## Protein differences between mouse kidney and brain (total lysates) (1 to 273 of 3830)

Total protein lysates from kidney and brain cryosections of adult male C57BL/6J mice were compared by TMT10 labelling. The lysates are the inputs of an RNA interactome capture experiment on UV-irradiated sections, so they reflect overall protein abundance in each organ.

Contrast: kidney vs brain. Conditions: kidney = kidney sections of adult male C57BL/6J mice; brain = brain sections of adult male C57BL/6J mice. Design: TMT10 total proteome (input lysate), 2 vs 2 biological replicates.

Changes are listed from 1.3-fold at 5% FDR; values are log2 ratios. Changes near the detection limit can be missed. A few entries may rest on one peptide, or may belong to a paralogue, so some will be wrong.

Of 6285 proteins tested, 1855 were higher and 1975 lower in “kidney” than in “brain”.

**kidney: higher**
Slc5a10 – Sodium/glucose cotransporter 5 | +6.8, 2/2 agree, q=7e-06
Slc10a2 – Ileal sodium/bile acid cotransporter | +5.3, 2/2 agree, q=9e-06
Mfsd4b1 – Sodium-dependent glucose transporter 1A | +5.3, 2/2 agree, q=3e-05
Epcam – Epithelial cell adhesion molecule | +5.2, 2/2 agree, q=7e-06
Slc5a8 – Sodium-coupled monocarboxylate transporter 1 | +4.8, 2/2 agree, q=8e-06
Crot – Peroxisomal carnitine O-octanoyltransferase | +4.7, 2/2 agree, q=9e-06
Akr1c18 – Aldo-keto reductase family 1 member C18 | +4.7, 2/2 agree, q=2e-05
Csrp2 – Cysteine and glycine-rich protein 2 | +4.6, 2/2 agree, q=1e-05
Aqp2 – Aquaporin-2 | +4.5, 2/2 agree, q=2e-05
Slc3a1 – Amino acid transporter heavy chain SLC3A1 | +4.4, 2/2 agree, q=7e-06
Slc44a4 – Choline transporter-like protein 4 | +4.3, 2/2 agree, q=1e-05
Ugt2b37 – UDP-glucuronosyltransferase | +4.3, 2/2 agree, q=9e-06
C1qtnf3 – Complement C1q tumor necrosis factor-related protein 3 | +4.3, 2/2 agree, q=3e-05
Acy3 – N-acyl-aromatic-L-amino acid amidohydrolase (carboxylate-forming) | +4.2, 2/2 agree, q=0.0002
Slc22a6 – Solute carrier family 22 member 6 | +4.2, 2/2 agree, q=7e-06
Fxyd2 – Sodium/potassium-transporting ATPase subunit gamma | +4.1, 2/2 agree, q=9e-05
Gpx3 – Glutathione peroxidase 3 | +4.1, 2/2 agree, q=7e-06
Slc27a2 – Long-chain fatty acid transport protein 2 | +4.1, 2/2 agree, q=9e-06
Nccrp1 – F-box only protein 50 | +4.1, 2/2 agree, q=8e-06
Mep1b – Meprin A subunit beta | +4.1, 2/2 agree, q=7e-06
Lyz2 – Lysozyme C-2 | +4.1, 2/2 agree, q=8e-06
Aadat – Kynurenine/alpha-aminoadipate aminotransferase, mitochondrial | +4.0, 2/2 agree, q=8e-06
Cdh16 – Cadherin-16 | +4.0, 2/2 agree, q=7e-06
Tinag – Protein Tinag | +4.0, 2/2 agree, q=8e-06
Acsm2 – Acyl-coenzyme A synthetase ACSM2, mitochondrial | +4.0, 2/2 agree, q=8e-06
Napsa – Napsin-A | +4.0, 2/2 agree, q=1e-05
Khk – Ketohexokinase | +4.0, 2/2 agree, q=7e-06
Acsm3 – Acyl-coenzyme A synthetase ACSM3, mitochondrial | +3.9, 2/2 agree, q=7e-06
Mep1a – Metalloendopeptidase | +3.9, 2/2 agree, q=8e-06
Keg1 – Glycine N-acyltransferase-like protein Keg1 | +3.9, 2/2 agree, q=7e-06
Ugt3a2 – UDP-glucuronosyltransferase 3A2 | +3.9, 2/2 agree, q=7e-06
Ggt1 – Gamma-glutamyltranspeptidase 1 | +3.9, 2/2 agree, q=7e-06
Eci3 – Enoyl-CoA delta isomerase 3, peroxisomal | +3.9, 2/2 agree, q=3e-05
Slc5a9 – Sodium/glucose cotransporter 4 | +3.9, 2/2 agree, q=3e-05
Slc17a3 – Protein Slc17a3 | +3.9, 2/2 agree, q=1e-05
Tmem176a – Transmembrane protein 176A | +3.9, 2/2 agree, q=0.0002
Slc5a12 – Sodium-coupled monocarboxylate transporter 2 | +3.8, 2/2 agree, q=2e-05
Hsd3b6 – 3 beta-hydroxysteroid dehydrogenase/Delta 5-->4-isomerase type 6 | +3.8, 2/2 agree, q=3e-05
Lrp2 – Low-density lipoprotein receptor-related protein 2 | +3.8, 2/2 agree, q=7e-06
Slc7a7 – Y+L amino acid transporter 1 | +3.8, 2/2 agree, q=2e-05
Umod – Uromodulin | +3.7, 2/2 agree, q=7e-06
Q91V76 – Ester hydrolase C11orf54 homolog | +3.7, 2/2 agree, q=2e-05
Bdh2 – 3-hydroxybutyrate dehydrogenase type 2 | +3.7, 2/2 agree, q=7e-06
Sult1d1 – Sulfotransferase 1 family member D1 | +3.7, 2/2 agree, q=1e-05
Cyp2a4 – Cytochrome P450 2A4 | +3.6, 2/2 agree, q=9e-05
Hgd – Homogentisate 1,2-dioxygenase | +3.6, 2/2 agree, q=7e-06
Gcnt1 – Beta-1,3-galactosyl-O-glycosyl-glycoprotein beta-1,6-N-acetylglucosaminyltransferase | +3.6, 2/2 agree, q=8e-06
Ctsh – Cathepsin H, isoform CRA_a | +3.6, 2/2 agree, q=7e-06
Dhtkd1 – 2-oxoadipate dehydrogenase complex component E1 | +3.6, 2/2 agree, q=4e-05
Clrn3 – Clarin-3 | +3.6, 2/2 agree, q=0.0002
Col4a4 – Collagen alpha-4(IV) chain | +3.6, 2/2 agree, q=3e-05
Vil1 – Villin-1 | +3.5, 2/2 agree, q=7e-06
Acox3 – Peroxisomal acyl-coenzyme A oxidase 3 | +3.5, 2/2 agree, q=7e-06
Slc23a1 – Solute carrier family 23 member 1 | +3.5, 2/2 agree, q=9e-06
Slc5a1 – Sodium/glucose cotransporter 1 | +3.5, 2/2 agree, q=8e-06
Cyp4b1 – Cytochrome P450 4B1 | +3.5, 2/2 agree, q=8e-06
Slc34a1 – Sodium-dependent phosphate transport protein 2A | +3.5, 2/2 agree, q=7e-06
Pipox – Peroxisomal sarcosine oxidase | +3.5, 2/2 agree, q=7e-06
Akr1c21 – Aldo-keto reductase family 1 member C21 | +3.5, 2/2 agree, q=7e-06
Adtrp – Androgen-dependent TFPI-regulating protein | +3.5, 2/2 agree, q=8e-05
Cdh1 – Cadherin 1, isoform CRA_b | +3.5, 2/2 agree, q=8e-06
Pdzk1 – Na(+)/H(+) exchange regulatory cofactor NHE-RF3 | +3.5, 2/2 agree, q=7e-06
Dao – D-amino-acid oxidase | +3.5, 2/2 agree, q=1e-05
Emcn – Endomucin | +3.5, 2/2 agree, q=0.001
Echdc2 – Enoyl-CoA hydratase domain-containing protein 2, mitochondrial | +3.5, 2/2 agree, q=3e-05
Aldob – Fructose-bisphosphate aldolase | +3.4, 2/2 agree, q=7e-06
Amacr – Alpha-methylacyl-CoA racemase | +3.4, 2/2 agree, q=8e-06
Rbfox3 – RNA binding protein fox-1 homolog 3 | +3.4, 2/2 agree, q=4e-05
Ehhadh – Peroxisomal bifunctional enzyme | +3.4, 2/2 agree, q=7e-06
Slco1a6 – Solute carrier organic anion transporter family member 1A6 | +3.4, 2/2 agree, q=2e-05
Cryl1 – Crystallin, lamda 1, isoform CRA_a | +3.4, 2/2 agree, q=7e-06
Glyat – Glycine N-acyltransferase | +3.4, 2/2 agree, q=7e-06
Myo7b – Unconventional myosin-VIIb | +3.4, 2/2 agree, q=7e-06
Slc47a1 – Multidrug and toxin extrusion protein 1 | +3.4, 2/2 agree, q=0.0001
Slc9a3 – Sodium/hydrogen exchanger 3 | +3.4, 2/2 agree, q=3e-05
Acaa1b – 3-ketoacyl-CoA thiolase B, peroxisomal | +3.4, 2/2 agree, q=2e-05
Tspan8 – Tetraspanin-8 | +3.4, 2/2 agree, q=0.0005
Ldhd – Probable D-lactate dehydrogenase, mitochondrial | +3.4, 2/2 agree, q=1e-05
Slc5a11 – Sodium/myo-inositol cotransporter 2 | +3.4, 2/2 agree, q=3e-05
Vnn1 – Pantetheinase | +3.4, 2/2 agree, q=2e-05
Pxmp4 – Peroxisomal membrane protein 4 | +3.4, 2/2 agree, q=3e-05
Krt7 – Keratin, type II cytoskeletal 7 | +3.4, 2/2 agree, q=2e-05
Slco4c1 – Solute carrier organic anion transporter family member 4C1 | +3.4, 2/2 agree, q=0.0003
Wnk4 – Serine/threonine-protein kinase WNK4 | +3.4, 2/2 agree, q=6e-05
Cltrn – Collectrin | +3.3, 2/2 agree, q=0.0001
Ugt1a7 – UDP-glucuronosyltransferase 1A7 | +3.3, 2/2 agree, q=1e-05
Hykk – Hydroxylysine kinase | +3.3, 2/2 agree, q=7e-06
Slc22a13 – Solute carrier family 22 member 13 | +3.3, 2/2 agree, q=1e-05
Gatm – Glycine amidinotransferase, mitochondrial | +3.3, 2/2 agree, q=7e-06
Pdzk1ip1 – PDZK1 interacting protein 1, isoform CRA_b | +3.3, 2/2 agree, q=9e-06
Scin – Scinderin | +3.2, 2/2 agree, q=8e-06
Lactb2 – Endoribonuclease LACTB2 | +3.2, 2/2 agree, q=8e-06
Slc22a5 – MCG13781, isoform CRA_b | +3.2, 2/2 agree, q=1e-05
Slc22a1 – Solute carrier family 22 member 1 | +3.2, 2/2 agree, q=2e-05
Acox1 – Peroxisomal acyl-coenzyme A oxidase 1 | +3.2, 2/2 agree, q=8e-06
Lgmn – Legumain | +3.2, 2/2 agree, q=2e-05
Ca15 – Carbonic anhydrase 15 | +3.2, 2/2 agree, q=4e-05
Chdh – Choline dehydrogenase, mitochondrial | +3.2, 2/2 agree, q=8e-06
Cubn – Cubilin | +3.2, 2/2 agree, q=8e-06
Atp11a – Phospholipid-transporting ATPase | +3.2, 2/2 agree, q=8e-06
Cd36 – Platelet glycoprotein 4 | +3.2, 2/2 agree, q=2e-05
Mme – Neprilysin | +3.2, 2/2 agree, q=9e-06
Methig1 – Protein Methig1 | +3.2, 2/2 agree, q=2e-05
Aldh8a1 – 2-aminomuconic semialdehyde dehydrogenase | +3.2, 2/2 agree, q=9e-06
Xylb – Xylulose kinase | +3.2, 2/2 agree, q=2e-05
Pdlim2 – PDZ and LIM domain protein 2 | +3.2, 2/2 agree, q=0.002
Glyctk – Glycerate kinase | +3.2, 2/2 agree, q=4e-05
Anpep – Aminopeptidase N | +3.2, 2/2 agree, q=8e-06
Arhgap24 – Rho GTPase activating protein 24, isoform CRA_b | +3.2, 2/2 agree, q=3e-05
Ass1 – Argininosuccinate synthase | +3.2, 2/2 agree, q=3e-05
Lad1 – Ladinin-1 | +3.2, 2/2 agree, q=1e-05
Pex11g – Peroxisomal membrane protein 11C | +3.1, 2/2 agree, q=1e-05
Nat8f1 – Protein Nat8f1 | +3.1, 2/2 agree, q=8e-06
Slc13a2 – Solute carrier family 13 member 2 | +3.1, 2/2 agree, q=6e-05
Slc12a1 – Solute carrier family 12 member 1 | +3.1, 2/2 agree, q=9e-06
Ddo – D-aspartate oxidase | +3.1, 2/2 agree, q=0.0002
Smpdl3a – Cyclic GMP-AMP phosphodiesterase SMPDL3A | +3.1, 2/2 agree, q=2e-05
Ces1f – Carboxylesterase 1F | +3.1, 2/2 agree, q=1e-05
Galm – Galactose mutarotase | +3.1, 2/2 agree, q=2e-05
Fam151a – Protein FAM151A | +3.1, 2/2 agree, q=0.0001
Thnsl2 – Threonine synthase-like 2 | +3.1, 2/2 agree, q=3e-05
Ppic – Peptidyl-prolyl cis-trans isomerase C | +3.1, 2/2 agree, q=8e-05
Slc6a18 – Sodium-dependent neutral amino acid transporter B(0)AT3 | +3.1, 2/2 agree, q=2e-05
Prom2 – Prominin-2 | +3.1, 2/2 agree, q=0.0005
Acox2 – Peroxisomal acyl-coenzyme A oxidase 2 | +3.1, 2/2 agree, q=8e-06
Hsd11b2 – 11-beta-hydroxysteroid dehydrogenase type 2 | +3.1, 2/2 agree, q=2e-05
Dpep1 – Dipeptidase 1 | +3.1, 2/2 agree, q=3e-05
Hoga1 – 4-hydroxy-2-oxoglutarate aldolase, mitochondrial | +3.1, 2/2 agree, q=0.0002
Atp6v0a4 – V-type proton ATPase 116 kDa subunit a 4 | +3.1, 2/2 agree, q=1e-05
Slc12a3 – Solute carrier family 12 member 3 | +3.1, 2/2 agree, q=8e-06
Amn – Protein amnionless | +3.0, 2/2 agree, q=0.0005
Slc22a18 – Solute carrier family 22 member 18 | +3.0, 2/2 agree, q=9e-06
Folr1 – Folate receptor alpha | +3.0, 2/2 agree, q=1e-05
Mfsd4b5 – Protein Mfsd4b5 | +3.0, 2/2 agree, q=2e-05
Nudt19 – Acyl-coenzyme A diphosphatase NUDT19 | +3.0, 2/2 agree, q=8e-06

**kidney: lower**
Ly6h – Lymphocyte antigen 6 complex, locus H, isoform CRA_a | -7.0, 2/2 agree, q=7e-06
Cend1 – Cell cycle exit and neuronal differentiation protein 1 | -4.9, 2/2 agree, q=4e-05
Akap7 – A-kinase anchor protein 7 isoform alpha | -4.8, 2/2 agree, q=6e-05
Nrgn – Neurogranin | -4.8, 2/2 agree, q=0.0002
Stx1a – Syntaxin-1A | -4.7, 2/2 agree, q=9e-06
Tubb2a – Tubulin beta-2A chain | -4.7, 2/2 agree, q=1e-05
Actr3b – Actin-related protein 3B | -4.7, 2/2 agree, q=1e-05
Vamp1 – Vesicle-associated membrane protein 1 | -4.6, 2/2 agree, q=2e-05
Prrt2 – Proline-rich transmembrane protein 2 | -4.6, 2/2 agree, q=8e-06
Slc39a12 – Zinc transporter ZIP12 | -4.6, 2/2 agree, q=2e-05
Syp – Synaptophysin | -4.5, 2/2 agree, q=7e-06
Tppp – RIKEN cDNA 2900041A09, isoform CRA_a | -4.5, 2/2 agree, q=7e-06
Basp1 – Brain acid soluble protein 1 | -4.5, 2/2 agree, q=6e-05
Cldn11 – Claudin-11 | -4.4, 2/2 agree, q=7e-06
Slc2a3 – Solute carrier family 2, facilitated glucose transporter member 3 | -4.4, 2/2 agree, q=9e-06
Opcml – Opioid binding protein/cell adhesion molecule-like | -4.4, 2/2 agree, q=7e-06
Gap43 – Neuromodulin | -4.3, 2/2 agree, q=8e-06
Sncb – Beta-synuclein | -4.3, 2/2 agree, q=1e-05
Ntm – Neurotrimin | -4.3, 2/2 agree, q=1e-05
Mlc1 – Membrane protein MLC1 | -4.3, 2/2 agree, q=2e-05
Eno2 – Gamma-enolase | -4.3, 2/2 agree, q=8e-06
Ralyl – RNA-binding Raly-like protein | -4.3, 2/2 agree, q=4e-05
Plp1 – Myelin proteolipid protein | -4.3, 2/2 agree, q=7e-06
Bcas1 – Breast carcinoma-amplified sequence 1 homolog | -4.3, 2/2 agree, q=8e-06
Rab3a – Ras-related protein Rab-3A | -4.3, 2/2 agree, q=7e-06
Ndrg4 – Protein NDRG4 | -4.2, 2/2 agree, q=9e-06
Camk2g – Calcium/calmodulin-dependent protein kinase type II subunit gamma | -4.2, 2/2 agree, q=1e-05
Syn1 – Synapsin-1 | -4.2, 2/2 agree, q=7e-06
Nefl – Neurofilament light polypeptide | -4.2, 2/2 agree, q=2e-05
Mapk10 – Mitogen-activated protein kinase | -4.2, 2/2 agree, q=5e-05
Uchl1 – Ubiquitin carboxyl-terminal hydrolase isozyme L1 | -4.2, 2/2 agree, q=7e-06
Dpp6 – Dipeptidyl aminopeptidase-like protein 6 | -4.2, 2/2 agree, q=7e-06
Cnp – 2',3'-cyclic-nucleotide 3'-phosphodiesterase | -4.2, 2/2 agree, q=7e-06
Lcmt2 – tRNA wybutosine-synthesizing protein 4 | -4.1, 2/2 agree, q=3e-05
Slc1a2 – Excitatory amino acid transporter 2 | -4.1, 2/2 agree, q=7e-06
Cacng2 – Voltage-dependent calcium channel gamma-2 subunit | -4.1, 2/2 agree, q=0.001
Slc6a11 – Sodium- and chloride-dependent GABA transporter 3 | -4.1, 2/2 agree, q=7e-06
Ptprz1 – Receptor-type tyrosine-protein phosphatase zeta | -4.1, 2/2 agree, q=7e-06
Ckb – Creatine kinase B-type | -4.1, 2/2 agree, q=7e-06
Cdk14 – Cyclin-dependent kinase 14 | -4.1, 2/2 agree, q=8e-06
Cfap47 – Cilia and flagella-associated protein 47 | -4.1, 2/2 agree, q=1e-05
Homer1 – Homer protein homolog 1 | -4.1, 2/2 agree, q=2e-05
Nlgn3 – Neuroligin-3 | -4.1, 2/2 agree, q=9e-06
Atp1a3 – Sodium/potassium-transporting ATPase subunit alpha | -4.0, 2/2 agree, q=7e-06
Syt1 – Synaptotagmin I | -4.0, 2/2 agree, q=8e-06
Ina – Alpha-internexin | -4.0, 2/2 agree, q=7e-06
Camk2a – Calcium/calmodulin-dependent protein kinase type II subunit alpha | -4.0, 2/2 agree, q=0.0006
Slc12a5 – Solute carrier family 12 member 5 | -4.0, 2/2 agree, q=7e-06
Syngr3 – Synaptogyrin-3 | -4.0, 2/2 agree, q=3e-05
Psd – PH and SEC7 domain-containing protein 1 | -4.0, 2/2 agree, q=0.0001
Cyp46a1 – Cholesterol 24-hydroxylase | -4.0, 2/2 agree, q=1e-05
Mbp – Myelin basic protein | -4.0, 2/2 agree, q=9e-06
Stx1b – Syntaxin-1B | -3.9, 2/2 agree, q=7e-06
Rap2b – Ras-related protein Rap-2b | -3.9, 2/2 agree, q=7e-06
Svop – Synaptic vesicle 2-related protein | -3.9, 2/2 agree, q=9e-06
Gpm6b – Glycoprotein m6b, isoform CRA_g | -3.9, 2/2 agree, q=7e-06
Syt2 – Synaptotagmin II | -3.9, 2/2 agree, q=9e-06
Gja1 – Gap junction alpha-1 protein | -3.8, 2/2 agree, q=7e-06
Chd7 – Chromodomain-helicase-DNA-binding protein 7 | -3.8, 2/2 agree, q=2e-05
Map2 – Microtubule-associated protein | -3.8, 2/2 agree, q=7e-06
Nefh – Neurofilament heavy polypeptide | -3.8, 2/2 agree, q=8e-06
Gad2 – Glutamate decarboxylase 2 | -3.8, 2/2 agree, q=1e-05
Omg – Oligodendrocyte myelin glycoprotein | -3.8, 2/2 agree, q=7e-06
Stmn2 – Stathmin-2 | -3.8, 2/2 agree, q=3e-05
GOLGA7B – Golgin subfamily A member 7B | -3.8, 2/2 agree, q=5e-05
Tubgcp4 – Gamma-tubulin complex component | -3.8, 2/2 agree, q=1e-05
Hpcal4 – Hippocalcin-like 4 | -3.8, 2/2 agree, q=2e-05
Atp2b2 – Calcium-transporting ATPase | -3.8, 2/2 agree, q=7e-06
Atp1a2 – Sodium/potassium-transporting ATPase subunit alpha | -3.8, 2/2 agree, q=7e-06
Synpr – Synaptoporin | -3.8, 2/2 agree, q=3e-05
Negr1 – Neuronal growth regulator 1 | -3.8, 2/2 agree, q=7e-06
Tubb3 – Tubulin beta-3 chain | -3.8, 2/2 agree, q=9e-06
Crmp1 – Dihydropyrimidinase-related protein 1 | -3.7, 2/2 agree, q=7e-06
Ctnnd2 – Catenin delta-2 | -3.7, 2/2 agree, q=7e-06
Diras2 – GTP-binding protein Di-Ras2 | -3.7, 2/2 agree, q=8e-06
Vat1l – Synaptic vesicle membrane protein VAT-1 homolog-like | -3.7, 2/2 agree, q=7e-06
Gria2 – Glutamate receptor 2 | -3.7, 2/2 agree, q=8e-06
Rab3b – Ras-related protein Rab-3B | -3.7, 2/2 agree, q=7e-06
Cbln1 – Cbln1 protein | -3.7, 2/2 agree, q=3e-05
Tubb4a – Tubulin beta-4A chain | -3.7, 2/2 agree, q=8e-06
Mobp – Myelin-associated oligodendrocyte basic protein | -3.7, 2/2 agree, q=8e-06
Adora1 – Adenosine receptor A1 | -3.7, 2/2 agree, q=2e-05
Ncdn – Neurochondrin | -3.7, 2/2 agree, q=7e-06
Dnm1 – Dynamin-1 | -3.7, 2/2 agree, q=8e-06
Prkcb – Protein kinase C beta type | -3.7, 2/2 agree, q=8e-06
Lsamp – Limbic system-associated membrane protein | -3.6, 2/2 agree, q=8e-06
Lgi3 – Leucine-rich repeat LGI family member 3 | -3.6, 2/2 agree, q=8e-06
Acan – Aggrecan core protein | -3.6, 2/2 agree, q=9e-06
Gria3 – Glutamate receptor 3 | -3.6, 2/2 agree, q=7e-06
Pdxp – Chronophin | -3.6, 2/2 agree, q=8e-06
Snca – Alpha-synuclein | -3.6, 2/2 agree, q=7e-06
Tspan7 – Tetraspanin-7 | -3.6, 2/2 agree, q=8e-06
Scn1b – Sodium channel regulatory subunit beta-1 | -3.6, 2/2 agree, q=3e-05
Cacnb4 – Voltage-dependent L-type calcium channel subunit beta-4 | -3.6, 2/2 agree, q=4e-05
Fbxo2 – F-box only protein 2 | -3.6, 2/2 agree, q=0.0004
Tnr – Tenascin-R | -3.6, 2/2 agree, q=1e-05
Cpne6 – Copine-6 | -3.6, 2/2 agree, q=7e-06
Gnao1 – Guanine nucleotide-binding protein G(o) subunit alpha | -3.6, 2/2 agree, q=8e-06
Ermn – Ermin | -3.6, 2/2 agree, q=1e-05
Prkar1b – cAMP-dependent protein kinase type I-beta regulatory subunit | -3.6, 2/2 agree, q=2e-05
Plppr4 – Phospholipid phosphatase-related protein type 4 | -3.6, 2/2 agree, q=2e-05
Stxbp1 – Syntaxin-binding protein 1 | -3.5, 2/2 agree, q=8e-06
Syngr1 – Synaptogyrin-1 | -3.5, 2/2 agree, q=3e-05
Ncald – Neurocalcin-delta | -3.5, 2/2 agree, q=0.0002
Aldoc – Fructose-bisphosphate aldolase C | -3.5, 2/2 agree, q=7e-06
Asrgl1 – Isoaspartyl peptidase/L-asparaginase | -3.5, 2/2 agree, q=7e-06
Eef1a2 – Elongation factor 1-alpha 2 | -3.5, 2/2 agree, q=9e-06
Nefm – Neurofilament 3, medium | -3.5, 2/2 agree, q=8e-06
Map6 – Microtubule-associated protein 6 | -3.5, 2/2 agree, q=1e-05
Akap5 – A-kinase anchor protein 5 | -3.5, 2/2 agree, q=1e-05
Cntn1 – Contactin-1 | -3.5, 2/2 agree, q=7e-06
Fsd1 – Fibronectin type III and SPRY domain-containing protein 1 | -3.5, 2/2 agree, q=1e-05
Sv2a – Synaptic vesicle glycoprotein 2A | -3.5, 2/2 agree, q=7e-06
Aak1 – AP2-associated protein kinase 1 | -3.5, 2/2 agree, q=9e-06
Amph – Amphiphysin | -3.4, 2/2 agree, q=8e-06
Scamp5 – Secretory carrier-associated membrane protein 5 | -3.4, 2/2 agree, q=4e-05
Nrxn3 – Neurexin-3 | -3.4, 2/2 agree, q=8e-06
Scn3b – Sodium channel subunit beta-3 | -3.4, 2/2 agree, q=0.0007
Hapln1 – Hyaluronan and proteoglycan link protein 1 | -3.4, 2/2 agree, q=8e-06
Ppp3r1 – Calcineurin subunit B type 1 | -3.4, 2/2 agree, q=2e-05
Rtn1 – Reticulon | -3.4, 2/2 agree, q=7e-06
Napb – Beta-soluble NSF attachment protein | -3.4, 2/2 agree, q=8e-06
Mag – Myelin-associated glycoprotein | -3.4, 2/2 agree, q=8e-06
Exosc8 – CBP-interacting protein 3 | -3.4, 2/2 agree, q=2e-05
Gabrb2 – Gamma-aminobutyric acid receptor subunit beta-2 | -3.4, 2/2 agree, q=8e-06
B4YDY0 – Small conductance calcium-activated potassium channel protein 2 | -3.4, 2/2 agree, q=0.0001
Gria1 – Glutamate receptor 1 | -3.4, 2/2 agree, q=1e-05
Kcnc2 – Potassium voltage-gated channel subfamily C member 2 | -3.4, 2/2 agree, q=5e-05
Scn8a – Sodium channel protein type 8 subunit alpha | -3.4, 2/2 agree, q=0.0001
Cadm3 – Cell adhesion molecule 3 | -3.4, 2/2 agree, q=7e-06
Map1a – Microtubule-associated protein 1A | -3.4, 2/2 agree, q=7e-06
Prnp – Major prion protein | -3.4, 2/2 agree, q=7e-06
Arhgap30 – Rho GTPase-activating protein 30 | -3.4, 2/2 agree, q=0.0002
Vsnl1 – Visinin-like protein 1 | -3.3, 2/2 agree, q=2e-05
Lrp1b – Low-density lipoprotein receptor-related protein 1B | -3.3, 2/2 agree, q=4e-05

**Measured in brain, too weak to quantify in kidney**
Faim2 – Protein lifeguard 2 | 2/2 replicates
Fxyd6 – FXYD domain-containing ion transport regulator 6 | 2/2 replicates
Tmem178b – Protein Tmem178b | 2/2 replicates

Kidney is richer in tubular transporters, including Slc5a10, Slc5a8, Slc3a1 and Slc22a6 of the proximal tubule and aquaporin-2 of the collecting duct, as well as Fxyd2 and Cdh16. Brain has far more synaptic vesicle proteins (Syp, Stx1a, Syn1, Rab3a, Vamp1), myelin components (Plp1, Cldn11, Bcas1) and the astrocytic protein Mlc1. Both organs are mixtures of many cell types, so these differences reflect tissue composition as much as regulation within individual cells.